**Rattus norvegicus Uchl3 – Ubiquitin carboxyl-terminal hydrolase isozyme L3**

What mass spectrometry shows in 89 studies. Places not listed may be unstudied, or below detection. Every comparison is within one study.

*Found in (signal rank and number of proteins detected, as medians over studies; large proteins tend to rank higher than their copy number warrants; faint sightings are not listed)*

spermatids  no. 230 of 4200 (1 study)
spermatocytes  no. 320 of 4300 (1 study)
thymus  no. 630 of 3800 (1 study)
cerebellar white matter  no. 730 of 4900 (1 study)
PC12 cells  no. 630 of 3600 (3 studies, 550 to 640)
cerebellum molecular layer  no. 820 of 5100 (1 study)
testis  no. 660 of 3000 (4 studies, 470 to 830)
Sertoli cells  no. 820 of 4400 (1 study)
primitive heart tube  no. 1200 of 7100 (1 study)
cortical neurons  no. 860 of 3300 (2 studies, 640 to 1100)
heart primordium  no. 1300 of 7200 (1 study)
muscle  no. 610 of 1400 (1 study)
NR8383 cells  no. 1300 of 6000 (1 study)
visual cortex  no. 730 of 1900 (1 study)
nucleus accumbens  no. 1300 of 5900 (2 studies)
C6 cells  no. 660 of 1300 (1 study)
spinal cord  no. 1400 of 5500 (4 studies, 830 to 1500)
prostate  no. 1100 of 3900 (1 study)
cardiomyocytes  no. 1100 of 3500 (4 studies, 760 to 2200)
astrocytes  no. 1200 of 3700 (1 study)
hippocampus  no. 1300 of 4400 (9 studies, middle half 1000 to 1900)
cochlea  no. 890 of 2000 (1 study)
neocortex  no. 1200 of 3300 (1 study)
medial amygdala  no. 1400 of 4500 (1 study)
cardiac fibroblasts  no. 1100 of 2800 (1 study)
urine  no. 940 of 1900 (1 study)
medial prefrontal cortex  no. 1500 of 4500 (1 study)
INS-1 cells  no. 1600 of 5000 (1 study)
cultured neuronal cells  no. 1700 of 6300 (1 study)
neurointermediate lobe of pituitary  no. 1900 of 7400 (2 studies, 1100 to 2700)
brain  no. 1300 of 3200 (9 studies, middle half 1000 to 1600)
liver  no. 1300 of 3300 (11 studies, middle half 1200 to 1400)
skeletal muscle  no. 1200 of 2600 (2 studies, 1100 to 1200)
heart  no. 1300 of 3200 (10 studies, middle half 1100 to 1700)
kidney  no. 1700 of 5100 (5 studies, 1500 to 3400)
spleen  no. 1200 of 2600 (1 study)
heart ventricle  no. 1100 of 2100 (1 study)
oligodendrocyte precursor cells  no. 1400 of 3400 (1 study)
lung  no. 1800 of 5100 (3 studies, 1600 to 2200)
colon  no. 1100 of 1800 (1 study)
cerebral cortex  no. 1700 of 3900 (1 study)
bone marrow mesenchymal stromal cells  no. 2300 of 7300 (1 study)
RCS cells  no. 1600 of 3400 (1 study)
INS-1 832/13 cells  no. 1600 of 3200 (1 study)
INS-1E cells  no. 2400 of 6300 (2 studies, 1400 to 3400)
primary hepatocytes  no. 1400 of 2200 (1 study)
trigeminal ganglion  no. 2200 of 4800 (1 study)
heart left ventricle  no. 1900 of 3300 (4 studies, 1300 to 2100)
ovary  no. 1600 of 2300 (1 study)
submandibular gland  no. 2400 of 4700 (1 study)
kidney tubules  no. 2700 of 5900 (1 study)
frontal cortex  no. 2700 of 5800 (2 studies, 2100 to 3300)
lateral septum  no. 2500 of 3800 (1 study)
glomerulus  no. 4000 of 6200 (1 study)

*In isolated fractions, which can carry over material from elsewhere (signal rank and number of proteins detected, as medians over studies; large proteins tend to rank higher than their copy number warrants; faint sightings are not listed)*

prefrontal cortex, synaptosol  no. 240 of 850 (1 study)
PC12 cells, culture medium  no. 300 of 1200 (1 study)
spermatids, manchette  no. 450 of 1700 (1 study)
INS-1E cells, cytoplasm  no. 1300 of 6800 (1 study)

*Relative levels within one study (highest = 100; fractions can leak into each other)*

testis 100, heart 35, spleen 34, brain 32, down to lung 15
testis 100, skeletal muscle 28, lung 21, kidney 19
fractions of INS-1E cells: cytoplasm 100, whole 28, nucleus 3, membranes 2

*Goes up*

3 days of differentiation vs undifferentiated myoblasts, in membrane-enriched fraction of rat L6 myoblast cell line differentiated into myotubes: 1.5x (n=3)
7-day myotubes vs undifferentiated myoblasts, in membrane-enriched fraction of rat L6 myoblast cell line differentiated into myotubes: 1.3x (n=3)

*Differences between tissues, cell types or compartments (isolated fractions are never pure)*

cytoplasm vs total lysate, in Rattus norvegicus INS-1E cells: 2.8x higher (n=3)
membrane fraction vs total lysate, in Rattus norvegicus INS-1E cells: 14x lower (n=3)
nucleus vs total lysate, in Rattus norvegicus INS-1E cells: 6.5x lower (n=3)
skeletal muscle vs liver, both fresh frozen, in Rattus norvegicus: 2.9x higher (n=4)
leg muscle vs kidney, in Rattus norvegicus: 1.6x higher (n=4)
testis vs liver, both fresh frozen, in Rattus norvegicus: 4.5x higher (n=4)
testis vs kidney, in Rattus norvegicus: 5.3x higher (n=4)
testis vs liver, in Rattus norvegicus: 3.1x higher (n=3)